== Probable importin subunit beta-4 (kap123), Schizosaccharomyces pombe ==

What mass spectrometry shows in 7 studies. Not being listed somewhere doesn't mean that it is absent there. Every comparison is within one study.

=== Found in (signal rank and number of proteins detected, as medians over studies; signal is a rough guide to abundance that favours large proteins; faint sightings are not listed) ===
- cultured cells | #310 of 1800 (4 studies, 230 to 420)

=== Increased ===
- culture medium of Schizosaccharomyces pombe cells grown in defined synthetic medium for 12 h; phosphate starvation for 12 h vs phosphate-replete medium: 2.6x (n=3)

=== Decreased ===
- fission yeast p41-nmt1:slp1 cells grown in EMM; thiamine (5 h, slp1 repression) vs 0 h: 1.5x (n=4)
- Schizosaccharomyces pombe whole-cell lysates; phosphate-free medium for 4 h vs before starvation: 1.5x
- Schizosaccharomyces pombe whole-cell lysates; phosphate-free medium for 8 h vs before starvation: 1.6x
- Schizosaccharomyces pombe whole-cell lysates; phosphate-free medium for 12 h vs before starvation: 1.5x
- Schizosaccharomyces pombe whole-cell lysates; phosphate-free medium for 24 h vs before starvation: 1.5x

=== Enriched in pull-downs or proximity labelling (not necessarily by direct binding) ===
- anti-GFP pull-downs from Schizosaccharomyces pombe cells; Epe1-GFP pull-down vs untagged control: 4x (n=3)